Title: Trypanosoma cruzi TCDM_14492 (Uncharacterized protein) [V5BV99]

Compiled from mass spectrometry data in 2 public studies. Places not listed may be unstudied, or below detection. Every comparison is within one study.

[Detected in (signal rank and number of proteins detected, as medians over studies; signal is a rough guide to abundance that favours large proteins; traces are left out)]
- cultured cells (Trypanosoma cruzi with Rattus norvegicus) [no. 900 of 3100 (1 study)]
- cultured cells [no. 2300 of 3400 (2 studies, 2100 to 2400)]

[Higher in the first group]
- Trypanosoma cruzi Sylvio X10 amastigotes purified from infected H9-C2 cardiomyocyte cultures vs Trypanosoma cruzi Sylvio X10 epimastigotes from axenic culture | amastigotes vs epimastigotes | 3.6x (n=4)
- Trypanosoma cruzi Sylvio X10 cell culture-derived trypomastigotes from infected H9-C2 cardiomyocyte cultures vs Trypanosoma cruzi Sylvio X10 epimastigotes from axenic culture | cell-derived trypomastigotes vs epimastigotes | 1.8x (n=4)